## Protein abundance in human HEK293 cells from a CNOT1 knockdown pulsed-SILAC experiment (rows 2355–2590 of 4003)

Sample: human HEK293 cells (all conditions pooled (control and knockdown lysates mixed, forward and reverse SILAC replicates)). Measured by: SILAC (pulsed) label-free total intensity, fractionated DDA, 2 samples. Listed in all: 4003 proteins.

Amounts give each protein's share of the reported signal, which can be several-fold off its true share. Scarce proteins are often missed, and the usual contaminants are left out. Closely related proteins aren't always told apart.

rank,symbol,protein_name,share (ppm)
2355,ERO1A,ERO1-like protein alpha,33
2356,TK1,"Thymidine kinase, cytosolic",33
2357,P4HA1,Prolyl 4-hydroxylase subunit alpha-1,33
2358,AKAP8,A-kinase anchor protein 8,33
2359,ZNHIT3,Zinc finger HIT domain-containing protein 3,33
2360,MRPS6,Small ribosomal subunit protein bS6m,33
2361,ACP1,Low molecular weight phosphotyrosine protein phosphatase,33
2362,BAG4,BAG family molecular chaperone regulator 4,33
2363,UTP18,U3 small nucleolar RNA-associated protein 18 homolog,33
2364,HEATR3,HEAT repeat-containing protein 3,33
2365,SSR3,Translocon-associated protein subunit gamma,33
2366,EIF2B2,Translation initiation factor eIF2B subunit beta,33
2367,SRPK2,SRSF protein kinase 2,33
2368,TMEM41A,Transmembrane protein 41A,33
2369,RRP1,Ribosomal RNA processing protein 1 homolog A,33
2370,WASL,Actin nucleation-promoting factor WASL,33
2371,HMMR,Hyaluronan mediated motility receptor,33
2372,WASF1,Actin-binding protein WASF1,33
2373,NECAP1,Adaptin ear-binding coat-associated protein 1,33
2374,ARFIP1,Arfaptin-1,33
2375,DHX29,ATP-dependent RNA helicase DHX29,33
2376,ATG9A,Autophagy-related protein 9A,33
2377,NUDT9,"ADP-ribose pyrophosphatase, mitochondrial",33
2378,ADAM10,Disintegrin and metalloproteinase domain-containing protein 10,32
2379,CPD,Carboxypeptidase D,32
2380,PPP4R2,Serine/threonine-protein phosphatase 4 regulatory subunit 2,32
2381,SAFB2,Scaffold attachment factor B2,32
2382,KDM6A,Lysine-specific demethylase 6A,32
2383,MARK3,MAP/microtubule affinity-regulating kinase 3,32
2384,ARG2,"Arginase-2, mitochondrial",32
2385,UNG,Uracil-DNA glycosylase,32
2386,KMT2A,Histone-lysine N-methyltransferase 2A,32
2387,DDX59,Probable ATP-dependent RNA helicase DDX59,32
2388,GPALPP1,GPALPP motifs-containing protein 1,32
2389,TBRG4,FAST kinase domain-containing protein 4,32
2390,TTC33,Tetratricopeptide repeat protein 33,32
2391,HDAC1,Histone deacetylase 1,32
2392,PPIG,Peptidyl-prolyl cis-trans isomerase G,32
2393,U2AF1,Splicing factor U2AF 35 kDa subunit,32
2394,ROCK2,Rho-associated protein kinase 2,32
2395,FMR1,Fragile X messenger ribonucleoprotein 1,32
2396,NFU1,"NFU1 iron-sulfur cluster scaffold homolog, mitochondrial",32
2397,TTC38,Tetratricopeptide repeat protein 38,32
2398,FTO,Alpha-ketoglutarate-dependent dioxygenase FTO,32
2399,ALDH16A1,Aldehyde dehydrogenase family 16 member A1,31
2400,MECP2,Methyl-CpG-binding protein 2,31
2401,MED4,Mediator of RNA polymerase II transcription subunit 4,31
2402,BIRC6,Dual E2 ubiquitin-conjugating enzyme/E3 ubiquitin-protein ligase BIRC6,31
2403,MIER1,Mesoderm induction early response protein 1,31
2404,PRKCD,Protein kinase C delta type,31
2405,NIBAN2,Protein Niban 2,31
2406,IDE,Insulin-degrading enzyme,31
2407,XRN1,5'-3' exoribonuclease 1,31
2408,TRMT6,tRNA (adenine(58)-N(1))-methyltransferase non-catalytic subunit TRM6,31
2409,ZNF771,Zinc finger protein 771,31
2410,CNBP,CCHC-type zinc finger nucleic acid binding protein,31
2411,NNT,"NAD(P) transhydrogenase, mitochondrial",31
2412,URI1,Unconventional prefoldin RPB5 interactor 1,31
2413,RAB5IF,GEL complex subunit OPTI,31
2414,IDH1,Isocitrate dehydrogenase [NADP] cytoplasmic,31
2415,DCAF16,DDB1- and CUL4-associated factor 16,31
2416,SEC23A,Protein transport protein Sec23A,31
2417,TRIP11,Thyroid receptor-interacting protein 11,31
2418,ADAR,Double-stranded RNA-specific adenosine deaminase,31
2419,EMC8,ER membrane protein complex subunit 8,31
2420,MAP7D3,MAP7 domain-containing protein 3,30
2421,LEO1,RNA polymerase-associated protein LEO1,30
2422,SEC24B,Protein transport protein Sec24B,30
2423,PPP6R3,Serine/threonine-protein phosphatase 6 regulatory subunit 3,30
2424,UBIAD1,UbiA prenyltransferase domain-containing protein 1,30
2425,IDH3B,"Isocitrate dehydrogenase [NAD] subunit beta, mitochondrial",30
2426,PRKAR1A,cAMP-dependent protein kinase type I-alpha regulatory subunit,30
2427,SASH1,SAM and SH3 domain-containing protein 1,30
2428,CNP,"2',3'-cyclic-nucleotide 3'-phosphodiesterase",30
2429,THG1L,Probable tRNA(His) guanylyltransferase,30
2430,VPS28,Vacuolar protein sorting-associated protein 28 homolog,30
2431,CRTC2,CREB-regulated transcription coactivator 2,30
2432,MZT2B,Mitotic-spindle organizing protein 2B,30
2433,BABAM2,BRISC and BRCA1-A complex member 2,30
2434,MAP3K4,Mitogen-activated protein kinase kinase kinase 4,30
2435,BRI3BP,BRI3-binding protein,30
2436,GNS,N-acetylglucosamine-6-sulfatase,30
2437,UTP25,U3 small nucleolar RNA-associated protein 25 homolog,30
2438,SETD1A,Histone-lysine N-methyltransferase SETD1A,30
2439,GLCCI1,Glucocorticoid-induced transcript 1 protein,30
2440,PRPF6,Pre-mRNA-processing factor 6,30
2441,BORCS6,BLOC-1-related complex subunit 6,30
2442,IRF2BPL,Probable E3 ubiquitin-protein ligase IRF2BPL,30
2443,LMAN2,Vesicular integral-membrane protein VIP36,30
2444,ZNF609,Zinc finger protein 609,30
2445,HLA-A,"HLA class I histocompatibility antigen, A alpha chain",30
2446,PTGR2,Prostaglandin reductase 2,30
2447,CACUL1,CDK2-associated and cullin domain-containing protein 1,29
2448,GPATCH11,G patch domain-containing protein 11,29
2449,SPATS2,Spermatogenesis-associated serine-rich protein 2,29
2450,TNFRSF10B,Tumor necrosis factor receptor superfamily member 10B,29
2451,CNPY2,Protein canopy homolog 2,29
2452,OCRL,Inositol polyphosphate 5-phosphatase OCRL,29
2453,CD59,CD59 glycoprotein,29
2454,METTL1,tRNA (guanine-N(7)-)-methyltransferase,29
2455,ECI2,Enoyl-CoA delta isomerase 2,29
2456,MRPL45,Large ribosomal subunit protein mL45,29
2457,CDKAL1,Threonylcarbamoyladenosine tRNA methylthiotransferase,29
2458,MRPS11,Small ribosomal subunit protein uS11m,29
2459,LIG1,DNA ligase 1,29
2460,GCC2,GRIP and coiled-coil domain-containing protein 2,29
2461,EIF4EBP1,Eukaryotic translation initiation factor 4E-binding protein 1,29
2462,MGME1,Mitochondrial genome maintenance exonuclease 1,29
2463,NDUFB4,NADH dehydrogenase [ubiquinone] 1 beta subcomplex subunit 4,29
2464,TPP1,Tripeptidyl-peptidase 1,29
2465,TAF8,Transcription initiation factor TFIID subunit 8,29
2466,PIH1D1,PIH1 domain-containing protein 1,29
2467,INPPL1,"Phosphatidylinositol 3,4,5-trisphosphate 5-phosphatase 2",29
2468,DACH1,Dachshund homolog 1,29
2469,YARS2,"Tyrosine--tRNA ligase, mitochondrial",29
2470,SRCAP,Helicase SRCAP,29
2471,NADK,NAD kinase,29
2472,CDC42SE1,CDC42 small effector protein 1,29
2473,PSAP,Prosaposin,28
2474,RSRC1,Serine/Arginine-related protein 53,28
2475,SNAPIN,SNARE-associated protein Snapin,28
2476,HS1BP3,HCLS1-binding protein 3,28
2477,AP3S1,AP-3 complex subunit sigma-1,28
2478,TMEM245,Transmembrane protein 245,28
2479,CD99,CD99 antigen,28
2480,ERC1,ELKS/Rab6-interacting/CAST family member 1,28
2481,ZFP36L2,mRNA decay activator protein ZFP36L2,28
2482,SDC2,Syndecan-2,28
2483,NOTCH2,Neurogenic locus notch homolog protein 2,28
2484,CAMLG,Guided entry of tail-anchored proteins factor CAMLG,28
2485,ASRGL1,Isoaspartyl peptidase/L-asparaginase,28
2486,OPA3,Optic atrophy 3 protein,28
2487,TNIP1,TNFAIP3-interacting protein 1,28
2488,CHAMP1,Chromosome alignment-maintaining phosphoprotein 1,28
2489,OCLN,Occludin,28
2490,YOD1,Ubiquitin thioesterase OTU1,28
2491,SCAF11,Protein SCAF11,28
2492,SLC4A7,Sodium bicarbonate cotransporter 3,28
2493,AP2B1,AP-2 complex subunit beta,28
2494,BOLA3,BolA-like protein 3,28
2495,GALM,Galactose mutarotase,28
2496,GSN,Gelsolin,28
2497,EIF2AK2,"Interferon-induced, double-stranded RNA-activated protein kinase",28
2498,ARFGEF1,Brefeldin A-inhibited guanine nucleotide-exchange protein 1,28
2499,RAPGEF6,Rap guanine nucleotide exchange factor 6,28
2500,TRAM1,Translocating chain-associated membrane protein 1,28
2501,WASHC2A,WASH complex subunit 2A,28
2502,RSBN1,Lysine-specific demethylase 9,28
2503,ISYNA1,Inositol-3-phosphate synthase 1,27
2504,POLR2B,DNA-directed RNA polymerase II subunit RPB2,27
2505,NCBP1,Nuclear cap-binding protein subunit 1,27
2506,NELFB,Negative elongation factor B,27
2507,DHFR,Dihydrofolate reductase,27
2508,CORO1B,Coronin-1B,27
2509,GTF2A1,Transcription initiation factor IIA subunit 1,27
2510,MPLKIP,M-phase-specific PLK1-interacting protein,27
2511,EIF4A2,Eukaryotic initiation factor 4A-II,27
2512,RUFY1,RUN and FYVE domain-containing protein 1,27
2513,CWC22,Pre-mRNA-splicing factor CWC22 homolog,27
2514,FKBP2,Peptidyl-prolyl cis-trans isomerase FKBP2,27
2515,APC,Adenomatous polyposis coli protein,27
2516,MBD2,Methyl-CpG-binding domain protein 2,27
2517,ESS2,Splicing factor ESS-2 homolog,27
2518,MAPRE2,Microtubule-associated protein RP/EB family member 2,27
2519,LYRM4,LYR motif-containing protein 4,27
2520,MPRIP,Myosin phosphatase Rho-interacting protein,27
2521,SMARCAL1,SWI/SNF-related matrix-associated actin-dependent regulator of chromatin subfamily A-like protein 1,27
2522,CLNS1A,Methylosome subunit pICln,27
2523,TOM1,Target of Myb1 membrane trafficking protein,27
2524,ZNF706,Zinc finger protein 706,27
2525,MRPS25,Small ribosomal subunit protein mS25,27
2526,RRN3,RNA polymerase I-specific transcription initiation factor RRN3,27
2527,ZC3HAV1L,Zinc finger CCCH-type antiviral protein 1-like,27
2528,MRPL27,Large ribosomal subunit protein bL27m,26
2529,MSH3,DNA mismatch repair protein Msh3,26
2530,ZNF691,Zinc finger protein 691,26
2531,NIF3L1,NIF3-like protein 1,26
2532,TMEM9,Proton-transporting V-type ATPase complex assembly regulator TMEM9,26
2533,ECH1,"Delta(3,5)-Delta(2,4)-dienoyl-CoA isomerase, mitochondrial",26
2534,KALRN,Kalirin,26
2535,PSME4,Proteasome activator complex subunit 4,26
2536,RAB1A,Ras-related protein Rab-1A,26
2537,PLXNB2,Plexin-B2,26
2538,TAB2,TGF-beta-activated kinase 1 and MAP3K7-binding protein 2,26
2539,BOLA1,BolA-like protein 1,26
2540,TARBP2,RISC-loading complex subunit TARBP2,26
2541,TTC19,"Tetratricopeptide repeat protein 19, mitochondrial",26
2542,IFT25,Intraflagellar transport protein 25 homolog,26
2543,NCOA6,Nuclear receptor coactivator 6,26
2544,POM121,Nuclear envelope pore membrane protein POM 121,26
2545,DNAJC21,DnaJ homolog subfamily C member 21,26
2546,CDKN2C,Cyclin-dependent kinase 4 inhibitor C,26
2547,MYO6,Unconventional myosin-VI,26
2548,ZMYM4,Zinc finger MYM-type protein 4,26
2549,TMEM165,Putative divalent cation/proton antiporter TMEM165,26
2550,SPR,Sepiapterin reductase,26
2551,NOL8,Nucleolar protein 8,26
2552,RFC5,Replication factor C subunit 5,26
2553,PES1,Pescadillo homolog,26
2554,ELP2,Elongator complex protein 2,26
2555,TXNDC15,Thioredoxin domain-containing protein 15,26
2556,ACAD9,"Complex I assembly factor ACAD9, mitochondrial",26
2557,DDX18,ATP-dependent RNA helicase DDX18,26
2558,PIR,Pirin,25
2559,HCFC1,Host cell factor 1,25
2560,STK24,Serine/threonine-protein kinase 24,25
2561,EXOSC7,Exosome complex component RRP42,25
2562,PRPS2,Ribose-phosphate pyrophosphokinase 2,25
2563,HMOX2,Heme oxygenase 2,25
2564,BCL7A,B-cell CLL/lymphoma 7 protein family member A,25
2565,KCTD3,BTB/POZ domain-containing protein KCTD3,25
2566,TNFRSF10D,Tumor necrosis factor receptor superfamily member 10D,25
2567,NCAPG,Condensin complex subunit 3,25
2568,NFX1,Transcriptional repressor NF-X1,25
2569,POLR2H,"DNA-directed RNA polymerases I, II, and III subunit RPABC3",25
2570,UNK,RING finger protein unkempt homolog,25
2571,TES,Testin,25
2572,CTDP1,RNA polymerase II subunit A C-terminal domain phosphatase,25
2573,PALM2AKAP2,PALM2-AKAP2 fusion protein,25
2574,CCDC59,Thyroid transcription factor 1-associated protein 26,25
2575,HMGN4,High mobility group nucleosome-binding domain-containing protein 4,25
2576,STAM,Signal transducing adapter molecule 1,25
2577,HM13,Signal peptide peptidase,25
2578,NDUFS8,"NADH dehydrogenase [ubiquinone] iron-sulfur protein 8, mitochondrial",25
2579,HINT3,Adenosine 5'-monophosphoramidase HINT3,25
2580,SUPT6H,Transcription elongation factor SPT6,25
2581,FNBP4,Formin-binding protein 4,25
2582,FKBP10,Peptidyl-prolyl cis-trans isomerase FKBP10,25
2583,ABLIM1,Actin-binding LIM protein 1,25
2584,CASP2,Caspase-2,25
2585,HSPA1L,Heat shock 70 kDa protein 1-like,25
2586,NCOA5,Nuclear receptor coactivator 5,25
2587,SLC25A22,Mitochondrial glutamate carrier 1,25
2588,MAP3K7,Mitogen-activated protein kinase kinase kinase 7,25
2589,MRPL28,Large ribosomal subunit protein bL28m,25
2590,MRPS30,Large ribosomal subunit protein mL65,25